## VIT_16s0098g00850 Caffeic acid 3-O-methyltransferase, Vitis vinifera

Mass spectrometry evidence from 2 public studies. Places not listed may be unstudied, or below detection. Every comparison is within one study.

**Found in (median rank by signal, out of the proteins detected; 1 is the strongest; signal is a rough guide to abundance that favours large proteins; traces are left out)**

* leaf petiole (Vitis vinifera with Grapevine red blotch virus) [rank 200 of 4000 (1 study)]
* leaf petiole [rank 220 of 3900 (1 study)]
* young leaf (Vitis vinifera with Grapevine red blotch virus) [rank 850 of 2400 (1 study)]
* young leaf [rank 850 of 2400 (1 study)]
* leaf [rank 1400 of 2300 (1 study)]
* leaf (Vitis vinifera with Grapevine red blotch virus) [rank 2000 of 3000 (1 study)]

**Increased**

* berry mesocarp of Niagara Rosada grapevine; veraison vs pre-veraison: 2.5x (n=3)
* berry mesocarp of Niagara Rosada grapevine; post-veraison vs pre-veraison: 3x (n=3)